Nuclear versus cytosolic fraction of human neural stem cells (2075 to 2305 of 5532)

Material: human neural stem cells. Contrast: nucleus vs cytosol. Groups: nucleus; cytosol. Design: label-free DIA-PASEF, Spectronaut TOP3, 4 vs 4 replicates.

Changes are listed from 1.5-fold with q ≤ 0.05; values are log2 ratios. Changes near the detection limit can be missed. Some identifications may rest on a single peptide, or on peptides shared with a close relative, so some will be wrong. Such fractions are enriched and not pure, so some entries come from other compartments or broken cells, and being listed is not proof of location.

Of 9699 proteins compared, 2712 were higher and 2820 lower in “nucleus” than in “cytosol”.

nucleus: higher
gene	name	log2 fold change	consistent replicates
GLYR1	Cytokine-like nuclear factor N-PAC	+1.8	4/4
ZNF862	Zinc finger protein 862	+1.8	4/4
NHERF2	Na(+)/H(+) exchange regulatory cofactor NHE-RF2	+1.8	4/4
SOX12	Transcription factor SOX-12	+1.8	4/4
PQBP1	Polyglutamine-binding protein 1	+1.8	4/4
YEATS2	YEATS domain-containing protein 2	+1.7	4/4
RFC1	Replication factor C subunit 1	+1.7	4/4
ANLN	Anillin	+1.7	4/4
SUFU	Suppressor of fused homolog	+1.7	4/4
GLI3	Transcriptional activator GLI3	+1.7	4/4
FAM193A	Protein FAM193A	+1.7	4/4
LRRC8B	Volume-regulated anion channel subunit LRRC8B	+1.7	4/4
MRTO4	mRNA turnover protein 4 homolog	+1.7	4/4
PGRMC2	Membrane-associated progesterone receptor component 2	+1.7	4/4
SORBS1	Sorbin and SH3 domain-containing protein 1	+1.7	4/4
CDC16	Cell division cycle protein 16 homolog	+1.7	4/4
PLEKHA7	Pleckstrin homology domain-containing family A member 7	+1.7	4/4
DDX60	Probable ATP-dependent RNA helicase DDX60	+1.7	4/4
SRPX	Sushi repeat-containing protein SRPX	+1.7	4/4
LDB1	LIM domain-binding protein 1	+1.7	4/4
DIDO1	Death-inducer obliterator 1	+1.7	4/4
S1PR1	Sphingosine 1-phosphate receptor 1	+1.7	4/4
ANAPC2	Anaphase-promoting complex subunit 2	+1.7	4/4
RBM8A	RNA-binding protein 8A	+1.7	4/4
RAX	Retinal homeobox protein Rx	+1.7	3/3
ZNF41	Zinc finger protein 41	+1.7	4/4
SLC1A3	Excitatory amino acid transporter 1	+1.7	4/4
ACTN1	Alpha-actinin-1	+1.7	4/4
ZNF407	Zinc finger protein 407	+1.7	4/4
MSH3	DNA mismatch repair protein Msh3	+1.7	4/4
CLK4	Dual specificity protein kinase CLK4	+1.7	4/4
ZNF10	Zinc finger protein 10	+1.7	4/4
AATF	Protein AATF	+1.7	4/4
TOX4	TOX high mobility group box family member 4	+1.7	4/4
EFTUD2	116 kDa U5 small nuclear ribonucleoprotein component	+1.7	4/4
SPOUT1	28S rRNA (uridine-N(3))-methyltransferase	+1.7	4/4
NHEJ1	Non-homologous end-joining factor 1	+1.7	4/4
SNRNP40	U5 small nuclear ribonucleoprotein 40 kDa protein	+1.7	4/4
CYP4B1	Cytochrome P450 4B1	+1.7	2/2
ABCC1	Multidrug resistance-associated protein 1	+1.7	4/4
MIER2	Mesoderm induction early response protein 2	+1.7	4/4
ARVCF	Splicing regulator ARVCF	+1.7	4/4
PLRG1	Pleiotropic regulator 1	+1.7	4/4
NXT2	NTF2-related export protein 2	+1.7	4/4
ZFP1	Zinc finger protein 1 homolog	+1.7	4/4
SNRPA	U1 small nuclear ribonucleoprotein A	+1.7	4/4
HMGB1	High mobility group protein B1	+1.7	4/4
FBN1	Fibrillin-1	+1.7	4/4
ACD	Adrenocortical dysplasia protein homolog	+1.7	4/4
ZBTB8A	Zinc finger and BTB domain-containing protein 8A	+1.7	4/4
KAT14	Cysteine-rich protein 2-binding protein	+1.7	4/4
ZNF865	Zinc finger protein 865	+1.7	4/4
USP39	Ubiquitin carboxyl-terminal hydrolase 39	+1.7	4/4
SOX5	Transcription factor SOX-5	+1.7	4/4
TERF2IP	Telomeric repeat-binding factor 2-interacting protein 1	+1.7	4/4
SIPA1L1	Signal-induced proliferation-associated 1-like protein 1	+1.7	4/4
PDS5A	Sister chromatid cohesion protein PDS5 homolog A	+1.7	4/4
MAL2	Protein MAL2	+1.7	4/4
METAP1	Methionine aminopeptidase 1	+1.7	4/4
FOXG1	Forkhead box protein G1	+1.7	3/3
HIVEP1	Zinc finger protein 40	+1.7	4/4
PARP2	Poly [ADP-ribose] polymerase 2	+1.7	4/4
PODN	Podocan	+1.7	4/4
FYB1	FYN-binding protein 1	+1.7	4/4
CSTF2T	Cleavage stimulation factor subunit 2 tau variant	+1.7	4/4
CDKN1A	Cyclin-dependent kinase inhibitor 1	+1.7	4/4
UIMC1	BRCA1-A complex subunit RAP80	+1.7	4/4
HASPIN	Serine/threonine-protein kinase haspin	+1.7	4/4
API5	Apoptosis inhibitor 5	+1.7	4/4
TAF5	Transcription initiation factor TFIID subunit 5	+1.7	4/4
PIAS2	E3 SUMO-protein ligase PIAS2	+1.7	4/4
ZC3H18	Zinc finger CCCH domain-containing protein 18	+1.7	4/4
FOXM1	Forkhead box protein M1	+1.7	4/4
ALKBH5	RNA demethylase ALKBH5	+1.7	4/4
INTS6	Integrator complex subunit 6	+1.7	4/4
ZBTB17	Zinc finger and BTB domain-containing protein 17	+1.7	4/4
CALD1	Caldesmon	+1.7	4/4
ILF3	Interleukin enhancer-binding factor 3	+1.7	4/4
ZDBF2	DBF4-type zinc finger-containing protein 2	+1.7	4/4
ZNF423	Zinc finger protein 423	+1.7	4/4
INTS8	Integrator complex subunit 8	+1.7	4/4
GNG4	Guanine nucleotide-binding protein G(I)/G(S)/G(O) subunit gamma-4	+1.7	4/4
YJU2B	Probable splicing factor YJU2B	+1.7	4/4
PUM3	Pumilio homolog 3	+1.7	4/4
MLLT10	Protein AF-10	+1.7	4/4
DNAJC17	DnaJ homolog subfamily C member 17	+1.7	4/4
MFGE8	Lactadherin	+1.7	4/4
SMG1	Serine/threonine-protein kinase SMG1	+1.7	4/4
H2AC21	Histone H2A type 2-B	+1.7	4/4
WAPL	Wings apart-like protein homolog	+1.7	4/4
HNRNPA0	Heterogeneous nuclear ribonucleoprotein A0	+1.7	4/4
ATP6V0A4	V-type proton ATPase 116 kDa subunit a 4	+1.7	3/3
TMEM138	Transmembrane protein 138	+1.7	4/4
ING1	Inhibitor of growth protein 1	+1.7	4/4
PPIE	Peptidyl-prolyl cis-trans isomerase E	+1.7	4/4
DOT1L	Histone-lysine N-methyltransferase, H3 lysine-79 specific	+1.7	4/4
FHOD3	FH1/FH2 domain-containing protein 3	+1.7	4/4
SIRT6	NAD-dependent protein deacylase sirtuin-6	+1.7	4/4
NSMCE2	E3 SUMO-protein ligase NSE2	+1.7	4/4
GAS7	Growth arrest-specific protein 7	+1.6	4/4
HES1	Transcription factor HES-1	+1.6	4/4
TFE3	Transcription factor E3	+1.6	4/4
SPIN3	Spindlin-3	+1.6	4/4
SLC8A2	Sodium/calcium exchanger 2	+1.6	4/4
PRORP	Mitochondrial ribonuclease P catalytic subunit	+1.6	4/4
PTN	Pleiotrophin	+1.6	4/4
NOL4L	Nucleolar protein 4-like	+1.6	4/4
STK35	Serine/threonine-protein kinase 35	+1.6	4/4
CLU	Clusterin	+1.6	4/4
SLC26A6	Solute carrier family 26 member 6	+1.6	4/4
MAD2L2	Mitotic spindle assembly checkpoint protein MAD2B	+1.6	4/4
CXADR	Coxsackievirus and adenovirus receptor	+1.6	4/4
BCAS2	Pre-mRNA-splicing factor SPF27	+1.6	4/4
ABCC4	ATP-binding cassette sub-family C member 4	+1.6	4/4
TM2D2	TM2 domain-containing protein 2	+1.6	4/4

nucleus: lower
gene	name	log2 fold change	consistent replicates
NSUN2	RNA cytosine C(5)-methyltransferase NSUN2	-1.6	4/4
LRATD2	Protein LRATD2	-1.6	4/4
ATE1	Arginyl-tRNA--protein transferase 1	-1.6	4/4
SEPTIN3	Neuronal-specific septin-3	-1.6	4/4
VPS37A	Vacuolar protein sorting-associated protein 37A	-1.6	4/4
RASA1	Ras GTPase-activating protein 1	-1.6	4/4
EIF3A	Eukaryotic translation initiation factor 3 subunit A	-1.6	4/4
NUCB2	Nucleobindin-2	-1.6	4/4
MAN2B1	Lysosomal alpha-mannosidase	-1.6	4/4
FBXO7	F-box only protein 7	-1.6	4/4
PLEKHO2	Pleckstrin homology domain-containing family O member 2	-1.6	4/4
GCDH	Glutaryl-CoA dehydrogenase, mitochondrial	-1.6	4/4
FKBP5	Peptidyl-prolyl cis-trans isomerase FKBP5	-1.6	4/4
HSDL2	Hydroxysteroid dehydrogenase-like protein 2	-1.6	4/4
PRKCSH	Glucosidase 2 subunit beta	-1.6	4/4
GDI1	Rab GDP dissociation inhibitor alpha	-1.6	4/4
AP5Z1	AP-5 complex subunit zeta-1	-1.6	4/4
ARF4	ADP-ribosylation factor 4	-1.6	4/4
TSC22D1	TSC22 domain family protein 1	-1.6	4/4
WDR26	WD repeat-containing protein 26	-1.6	4/4
TARS3	Threonine--tRNA ligase 2, cytoplasmic	-1.6	4/4
AKT1S1	Proline-rich AKT1 substrate 1	-1.6	4/4
THNSL1	Threonine synthase-like 1	-1.6	4/4
NUTF2	Nuclear transport factor 2	-1.6	4/4
AKT1	RAC-alpha serine/threonine-protein kinase	-1.6	4/4
MDH2	Malate dehydrogenase, mitochondrial	-1.6	4/4
ACP1	Low molecular weight phosphotyrosine protein phosphatase	-1.6	4/4
PITPNB	Phosphatidylinositol transfer protein beta isoform	-1.6	4/4
PPT2	Lysosomal thioesterase PPT2	-1.6	4/4
SCRN2	Secernin-2	-1.6	4/4
FAH	Fumarylacetoacetase	-1.6	4/4
MAP2K6	Dual specificity mitogen-activated protein kinase kinase 6	-1.6	4/4
CDK6	Cyclin-dependent kinase 6	-1.6	4/4
TCP1	T-complex protein 1 subunit alpha	-1.6	4/4
MCM7	DNA replication licensing factor MCM7	-1.6	4/4
TST	Thiosulfate sulfurtransferase	-1.6	4/4
CLIC4	Chloride intracellular channel protein 4	-1.6	4/4
SMCR8	Guanine nucleotide exchange protein SMCR8	-1.6	4/4
AKAP13	A-kinase anchor protein 13	-1.6	4/4
PMPCA	Mitochondrial-processing peptidase subunit alpha	-1.6	4/4
IPO7	Importin-7	-1.6	4/4
ACBD3	Golgi resident protein GCP60	-1.6	4/4
ELAC2	Zinc phosphodiesterase ELAC protein 2	-1.6	4/4
LARS1	Leucine--tRNA ligase, cytoplasmic	-1.6	4/4
FKBP9	Peptidyl-prolyl cis-trans isomerase FKBP9	-1.6	4/4
SNX3	Sorting nexin-3	-1.6	4/4
LGALS3BP	Galectin-3-binding protein	-1.6	4/4
HUS1	Checkpoint protein HUS1	-1.6	4/4
RUFY3	Protein RUFY3	-1.6	4/4
MCM2	DNA replication licensing factor MCM2	-1.6	4/4
MANBA	Beta-mannosidase	-1.6	4/4
MTPN	Myotrophin	-1.6	4/4
DBI	Acyl-CoA-binding protein	-1.6	4/4
ECI2	Enoyl-CoA delta isomerase 2	-1.6	4/4
AIMP2	Aminoacyl tRNA synthase complex-interacting multifunctional protein 2	-1.6	4/4
UBXN7	UBX domain-containing protein 7	-1.6	4/4
EIF2B4	Translation initiation factor eIF2B subunit delta	-1.6	4/4
APIP	Methylthioribulose-1-phosphate dehydratase	-1.6	4/4
HGS	Hepatocyte growth factor-regulated tyrosine kinase substrate	-1.6	4/4
RRM2B	Ribonucleoside-diphosphate reductase subunit M2 B	-1.6	4/4
SDSL	Serine dehydratase-like	-1.6	4/4
HDAC7	Histone deacetylase 7	-1.6	4/4
EEA1	Early endosome antigen 1	-1.6	4/4
MOCS2	Molybdopterin synthase catalytic subunit	-1.6	4/4
MDP1	Magnesium-dependent phosphatase 1	-1.6	4/4
AHCYL2	Adenosylhomocysteinase 3	-1.6	4/4
HMCN1	Hemicentin-1	-1.6	4/4
C1orf50	Uncharacterized protein C1orf50	-1.6	4/4
SEPTIN9	Septin-9	-1.6	4/4
COPB1	Coatomer subunit beta	-1.6	4/4
TBCE	Tubulin-specific chaperone E	-1.5	4/4
CYB5R4	Cytochrome b5 reductase 4	-1.5	4/4
GEMIN8	Gem-associated protein 8	-1.5	4/4
DYNC1I2	Cytoplasmic dynein 1 intermediate chain 2	-1.5	4/4
ARL5B	ADP-ribosylation factor-like protein 5B	-1.5	4/4
FERMT2	Fermitin family homolog 2	-1.5	4/4
EIF3F	Eukaryotic translation initiation factor 3 subunit F	-1.5	4/4
PAIP1	Polyadenylate-binding protein-interacting protein 1	-1.5	4/4
NUDT4	Diphosphoinositol polyphosphate phosphohydrolase 2	-1.5	3/3
THOP1	Thimet oligopeptidase	-1.5	4/4
NAXD	ATP-dependent (S)-NAD(P)H-hydrate dehydratase	-1.5	4/4
PLBD2	Putative phospholipase B-like 2	-1.5	4/4
NXN	Nucleoredoxin	-1.5	4/4
COMMD8	COMM domain-containing protein 8	-1.5	4/4
DPYSL2	Dihydropyrimidinase-related protein 2	-1.5	4/4
CRK	Adapter molecule crk	-1.5	4/4
UBE2T	Ubiquitin-conjugating enzyme E2 T	-1.5	4/4
UBE2V1	Ubiquitin-conjugating enzyme E2 variant 1	-1.5	4/4
ST13	Hsc70-interacting protein	-1.5	4/4
ATG4C	Cysteine protease ATG4C	-1.5	4/4
GINS4	DNA replication complex GINS protein SLD5	-1.5	4/4
RPS27A	Ubiquitin-ribosomal protein eS31 fusion protein	-1.5	4/4
TEPSIN	AP-4 complex accessory subunit Tepsin	-1.5	3/3
LZTFL1	Leucine zipper transcription factor-like protein 1	-1.5	4/4
XPO4	Exportin-4	-1.5	4/4
HINT1	Adenosine 5'-monophosphoramidase HINT1	-1.5	4/4
EHD1	EH domain-containing protein 1	-1.5	4/4
PSMG4	Proteasome assembly chaperone 4	-1.5	4/4
TRMT11	tRNA (guanine(10)-N(2))-methyltransferase TRMT11	-1.5	4/4
PPOX	Protoporphyrinogen oxidase	-1.5	4/4
SERAC1	Protein SERAC1	-1.5	4/4
GSTA4	Glutathione S-transferase A4	-1.5	4/4
BLOC1S1	Biogenesis of lysosome-related organelles complex 1 subunit 1	-1.5	4/4
TCP11L1	T-complex protein 11-like protein 1	-1.5	4/4
ISCU	Iron-sulfur cluster assembly enzyme ISCU	-1.5	4/4
COG1	Conserved oligomeric Golgi complex subunit 1	-1.5	4/4
VCP	Transitional endoplasmic reticulum ATPase	-1.5	4/4
DRG2	Developmentally-regulated GTP-binding protein 2	-1.5	4/4
MON2	Protein MON2 homolog	-1.5	4/4
ARG2	Arginase-2, mitochondrial	-1.5	4/4
KIF21A	Kinesin-like protein KIF21A	-1.5	4/4
CUEDC2	CUE domain-containing protein 2	-1.5	4/4
IFT27	Intraflagellar transport protein 27 homolog	-1.5	4/4
BLOC1S5	Biogenesis of lysosome-related organelles complex 1 subunit 5	-1.5	4/4
SPARC	SPARC	-1.5	4/4
PSMG1	Proteasome assembly chaperone 1	-1.5	4/4